psmb2 (Proteasome subunit beta) in Danio rerio

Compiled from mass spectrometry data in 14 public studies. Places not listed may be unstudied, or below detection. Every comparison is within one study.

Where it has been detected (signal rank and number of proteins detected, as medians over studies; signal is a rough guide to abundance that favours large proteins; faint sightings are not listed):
  PAC2 cells [no. 130 of 6400 (1 study)]
  gut [no. 70 of 480 (1 study)]
  endothelial cells [no. 370 of 2000 (1 study)]
  gastrointestinal tract [no. 440 of 1700 (1 study)]
  testis [no. 430 of 1100 (1 study)]
  atrium [no. 1200 of 5300 (1 study)]
  ventricle [no. 1300 of 5000 (1 study)]
  sperm [no. 1400 of 4700 (1 study)]
  larval trunk [no. 1500 of 5700 (1 study)]
  larva [no. 750 of 1300 (1 study)]
  liver [no. 1500 of 5200 (1 study)]
  embryo [no. 1700 of 2700 (2 studies, 940 to 2400)]
  eye [no. 1700 of 2700 (1 study)]

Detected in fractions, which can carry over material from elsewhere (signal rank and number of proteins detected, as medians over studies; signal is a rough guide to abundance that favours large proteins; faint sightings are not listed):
  lens, cortex [no. 480 of 1600 (1 study)]